A0A5F5Y6H2 – AHNAK nucleoprotein in Felis catus

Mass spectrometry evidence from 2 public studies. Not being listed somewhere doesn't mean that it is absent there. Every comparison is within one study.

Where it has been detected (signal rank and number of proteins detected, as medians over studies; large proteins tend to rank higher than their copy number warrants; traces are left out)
connective tissue [#250 of 1800 (1 study)]
adipose tissue [#220 of 350 (1 study)]
oocytes [#1500 of 3200 (1 study)]
skeletal muscle [#1300 of 2100 (1 study)]